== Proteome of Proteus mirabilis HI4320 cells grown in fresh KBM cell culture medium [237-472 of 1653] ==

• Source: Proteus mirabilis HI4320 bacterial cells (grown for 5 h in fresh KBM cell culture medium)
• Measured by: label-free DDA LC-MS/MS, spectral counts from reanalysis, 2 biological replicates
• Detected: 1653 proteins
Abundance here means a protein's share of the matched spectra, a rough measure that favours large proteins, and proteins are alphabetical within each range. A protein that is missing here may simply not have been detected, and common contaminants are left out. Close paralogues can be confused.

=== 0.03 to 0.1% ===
Symbol	Name
A0A1L5JMS6	Putative ATP-dependent helicase
A0A1L5JQ88	Helicase
A0A1L5JQB4	site-specific DNA-methyltransferase (adenine-specific)
A0A2X1X425	Nucleotide-binding protein NCTC11938_02008
A0A379FFT3	Acetyltransferase
A0AAJ0YB37	Arabinose 5-phosphate isomerase
aad	Amino acid deaminase
accD	Acetyl-coenzyme A carboxylase carboxyl transferase subunit beta
acnA	Aconitate hydratase
acrA	MexE family multidrug efflux RND transporter periplasmic adaptor subunit
AM402_00590	Uroporphyrinogen-III C-methyltransferase
AM402_00660	dTDP-glucose 4,6-dehydratase
AM402_05145	Transporter
AM402_06810	Co-chaperone YbbN
AM402_08605	Alpha-2-macroglobulin
AM402_09095	Glutamate-pyruvate aminotransferase AlaA
AM402_10245	NADP-dependent malic enzyme
AM402_10815	Signal peptide peptidase SppA
AM402_11955	Outer membrane protein W
AM402_14905	Cold-shock protein
AM402_15500	Thioredoxin reductase
AM402_15775	Molybdopterin molybdenumtransferase
AM402_18085	Zn-dependent hydrolase
AM402_19980	Metalloprotease
AM402_20170	Formate dehydrogenase subunit alpha
apbC	Iron-sulfur cluster carrier protein
apbE	FAD:protein FMN transferase
aphA_2	Class B acid phosphatase
apt	Adenine phosphoribosyltransferase
arnB	UDP-4-amino-4-deoxy-L-arabinose--oxoglutarate aminotransferase
arnC	Undecaprenyl-phosphate 4-deoxy-4-formamido-L-arabinose transferase
aroG	Phospho-2-dehydro-3-deoxyheptonate aldolase
aroK	Shikimate kinase 1
asd	Aspartate-semialdehyde dehydrogenase
atpH	ATP synthase subunit delta
bamB	Outer membrane protein assembly factor BamB
bamC	Outer membrane protein assembly factor BamC
C7FFE7	UTP--glucose-1-phosphate uridylyltransferase
cbpA	Curved DNA-binding protein
clpA	ATP-dependent Clp protease ATP-binding subunit ClpA
cpxR	Transcriptional regulatory protein CpxR
cra	Catabolite repressor/activator
cspA	Cold-shock protein
cyoA	Ubiquinol oxidase subunit 2
cysK	Cysteine synthase
cysS	Cysteine--tRNA ligase
dacA	serine-type D-Ala-D-Ala carboxypeptidase
dapD	2,3,4,5-tetrahydropyridine-2,6-dicarboxylate N-succinyltransferase
deoB	Phosphopentomutase
deoD	Purine nucleoside phosphorylase DeoD-type
der	GTPase Der
dksA	RNA polymerase-binding transcription factor DksA
dld	Quinone-dependent D-lactate dehydrogenase
dnaJ	Chaperone protein DnaJ
dxs	1-deoxy-D-xylulose-5-phosphate synthase
fabD_2	[acyl-carrier-protein] S-malonyltransferase
fabH	Beta-ketoacyl-[acyl-carrier-protein] synthase III
fbp	Fructose-1,6-bisphosphatase class 1
fdxH	Formate dehydrogenase iron-sulfur subunit
fepE	Ferric enterobactin transport protein FepE
ffh	Signal recognition particle protein
fis	DNA-binding protein Fis
fmt	Methionyl-tRNA formyltransferase
frdB	Succinate dehydrogenase iron-sulfur subunit
ftsA	Cell division protein FtsA
ftsY	Signal recognition particle receptor FtsY
gadB	Glutamate decarboxylase
gcvP	Glycine dehydrogenase (decarboxylating)
gla	Gla
gldA_4	Glycerol dehydrogenase
glmS	Glutamine--fructose-6-phosphate aminotransferase [isomerizing]
glmU	Bifunctional protein GlmU
gorA	Glutathione reductase
gpt	Xanthine-guanine phosphoribosyltransferase
greA	Transcription elongation factor GreA
grpE	Protein GrpE
grxD	Glutaredoxin
gshA	Glutamate--cysteine ligase
gyrB	DNA gyrase subunit B
gyrB_1	DNA topoisomerase (ATP-hydrolyzing)
hemB	Delta-aminolevulinic acid dehydratase
hemL	Glutamate-1-semialdehyde 2,1-aminomutase
hexA	LysR family transcriptional regulator
hflC	Protein HflC
hflK	Protein HflK
hldE	Bifunctional protein HldE
hpf	Ribosome hibernation promoting factor
hrpA	RNA helicase
hscA	Chaperone protein HscA
hybC	hydrogenase (acceptor)
hyfG	Hydrogenase 3 large subunit
HZ283_03775	Efflux pump membrane transporter
HZ283_10705	Cytosine deaminase
I3679_012485	DsbA family protein
idrA_2	Hcp family type VI secretion system effector
ihfA	Integration host factor subunit alpha
ihfB	Integration host factor subunit beta
ilvA	L-threonine dehydratase
iscU	Iron-sulfur cluster assembly scaffold protein IscU
ispG	4-hydroxy-3-methylbut-2-en-1-yl diphosphate synthase (flavodoxin)
kdsA	2-dehydro-3-deoxyphosphooctonate aldolase
lepB	Signal peptidase I
ligA	DNA ligase
lipA	Lipoyl synthase
lpcA	Phosphoheptose isomerase
lptA	Lipopolysaccharide export system protein LptA
lptB	Lipopolysaccharide export system ATP-binding protein LptB
lptD	LPS-assembly protein LptD
lrp	Leucine-responsive regulatory protein
luxS	S-ribosylhomocysteine lyase
menB	1,4-dihydroxy-2-naphthoyl-CoA synthase
metQ_1	Lipoprotein
miaB	tRNA-2-methylthio-N(6)-dimethylallyladenosine synthase
minD	Septum site-determining protein MinD
mipA	MipA/OmpV family protein
mnmG	tRNA uridine 5-carboxymethylaminomethyl modification enzyme MnmG
mpl	UDP-N-acetylmuramate--L-alanyl-gamma-D-glutamyl-meso-2,6-diaminoheptandioate ligase
mprA	Transcriptional repressor MprA
mreB	Cell shape-determining protein MreB
mscL	Large-conductance mechanosensitive channel
mscS	Small-conductance mechanosensitive channel
murA	UDP-N-acetylglucosamine 1-carboxyvinyltransferase
mutS	DNA mismatch repair protein MutS
nadE	Glutamine-dependent NAD(+) synthetase
ndh	NAD(P)/FAD-dependent oxidoreductase
nqrA	Na(+)-translocating NADH-quinone reductase subunit A
nqrC	Na(+)-translocating NADH-quinone reductase subunit C
nrdB	ribonucleoside-diphosphate reductase
nrdD	Anaerobic ribonucleoside-triphosphate reductase
nuoF	NADH-quinone oxidoreductase subunit F
nusB	Transcription antitermination protein NusB
nusG	Transcription termination/antitermination protein NusG
odhB	Dihydrolipoyllysine-residue succinyltransferase component of 2-oxoglutarate dehydrogenase complex
ompR	DNA-binding dual transcriptional regulator OmpR
oxaA	Membrane protein insertase YidC
pal	Peptidoglycan-associated lipoprotein
panC	Pantothenate synthetase
parC	DNA topoisomerase 4 subunit A
pckA	Phosphoenolpyruvate carboxykinase (ATP)
pdxJ	Pyridoxine 5'-phosphate synthase
pepP	Xaa-Pro aminopeptidase
pepQ	Xaa-Pro dipeptidase
pgm	Phosphoglucomutase
plsB	Glycerol-3-phosphate acyltransferase
PM64421b_00012	Colicin
PM64421b_00022	Cag pathogenicity island Cag12 family protein
pntA	NAD(P) transhydrogenase subunit alpha
pntB	NAD(P) transhydrogenase subunit beta
polA	DNA polymerase I
potA	Spermidine/putrescine import ATP-binding protein PotA
poxB	Pyruvate dehydrogenase [ubiquinone]
prc	Carboxy terminal-processing peptidase
prfA	Peptide chain release factor 1
prfB	Peptide chain release factor 2
prfC	Peptide chain release factor 3
prlC	oligopeptidase A
proA	Gamma-glutamyl phosphate reductase
proQ	RNA chaperone ProQ
pssA	Phosphatidylserine synthase
pta_3	Phosphate acetyltransferase
purC	Phosphoribosylaminoimidazole-succinocarboxamide synthase
purF	Amidophosphoribosyltransferase
purM	Phosphoribosylformylglycinamidine cyclo-ligase
purR	HTH-type transcriptional repressor PurR
purU	Formyltetrahydrofolate deformylase
PW210_000311	Meso-diaminopimelate D-dehydrogenase
PW210_001753	ABC transporter substrate-binding protein
PW210_001793	Curli production assembly/transport component CsgG
PW210_002499	D-2-hydroxyglutarate dehydrogenase
PW210_003035	Bifunctional aspartokinase/homoserine dehydrogenase
pyrE	Orotate phosphoribosyltransferase
pyrH	Uridylate kinase
qor	NADPH:quinone reductase
ramA_2	Amidohydrolase
rapZ	RNase adapter protein RapZ
rbfA	Ribosome-binding factor A
relA	GTP pyrophosphokinase
rfaD	ADP-L-glycero-D-manno-heptose-6-epimerase
rimO	Ribosomal protein uS12 methylthiotransferase RimO
rlmJ	Ribosomal RNA large subunit methyltransferase J
rlmKL	Ribosomal RNA large subunit methyltransferase K/L
rluB	Pseudouridine synthase
rnb	Exoribonuclease 2
rnr	Ribonuclease R
rph	Ribonuclease PH
rpiA	Ribose-5-phosphate isomerase A
rplR	Large ribosomal subunit protein uL18
rplV_2	50S ribosomal protein L22
rpmB	Large ribosomal subunit protein bL28
rpoZ	DNA-directed RNA polymerase subunit omega
rpsO	Small ribosomal subunit protein uS15
rpsT	Small ribosomal subunit protein bS20
rpsU	Small ribosomal subunit protein bS21
sdaA	L-serine dehydratase
sdaB	L-serine dehydratase
sdhA	Succinate dehydrogenase flavoprotein subunit
sdhB	Succinate dehydrogenase iron-sulfur subunit
secB	Protein-export protein SecB
serA	D-3-phosphoglycerate dehydrogenase
sltY	peptidoglycan lytic exotransglycosylase
sodB	Superoxide dismutase
soxA_2	Exported amino acid deaminase
speB	Agmatinase
ssb	Single-stranded DNA-binding protein
sucC	Succinate--CoA ligase
sucD	Succinate--CoA ligase
surA	Chaperone SurA
tdcF_1	Endoribonuclease
terD	TerD
tolB	Tol-Pal system protein TolB
tolC	Outer membrane protein TolC
topA	DNA topoisomerase 1
tpx	Thiol peroxidase
trmE	tRNA modification GTPase MnmE
trmG/rlmN	Dual-specificity RNA methyltransferase RlmN
trpS	Tryptophan--tRNA ligase
trxA	Thioredoxin
tssC	TssB
tssJ	ClpV1 family T6SS ATPase
udk	Uridine kinase
udp	Uridine phosphorylase
uspG2	Universal stress protein
uvrA_2	UvrABC system protein A
yabJ_2	Endoribonuclease
ychF	Ribosome-binding ATPase YchF
ydfG	Bifunctional NADP-dependent 3-hydroxy acid dehydrogenase/3-hydroxypropionate dehydrogenase YdfG
ydgH	DUF1471 domain-containing protein
yegQ	U32 family peptidase
yfeX_1	Peroxidase
yfiO	Outer membrane protein assembly factor BamD
ygdH	Pyrimidine/purine nucleotide 5'-monophosphate nucleosidase
yggX	Probable Fe(2+)-trafficking protein
yhcR	Bifunctional metallophosphatase/5'-nucleotidase
yidA_1	Phosphotransferase
yifE	Macrodomain Ori protein
yjjX	Inosine/xanthosine triphosphatase